== Plasmodium falciparum PF3D7_0525200, Structural maintenance of chromosomes protein 6, putative ==

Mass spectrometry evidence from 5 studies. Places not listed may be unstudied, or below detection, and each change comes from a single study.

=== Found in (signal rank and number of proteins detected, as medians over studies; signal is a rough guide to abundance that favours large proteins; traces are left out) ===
• cultured cells (Plasmodium falciparum with Homo sapiens): rank 1700 of 2500 (1 study)
• cultured cells: rank 2400 of 3800 (2 studies)
• gametocytes: rank 2600 of 4300 (1 study)
• asexual blood stage (Plasmodium falciparum with Homo sapiens): rank 3800 of 5900 (1 study)

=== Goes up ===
• DPL deletion vs wild type, day 9, in Plasmodium falciparum IGP2 gametocytes in cultured human red blood cells: 1.6-fold (n=4)

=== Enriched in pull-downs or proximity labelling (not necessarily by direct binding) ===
• PhIL1-BirA-GFP with biotin vs wild-type 3D7 with biotin, in streptavidin pull-downs from Plasmodium falciparum PfPhIL1-BirA-GFP blood-stage parasites vs streptavidin pull-downs from Plasmodium falciparum 3D7 blood-stage parasites: 4.6-fold (n=2)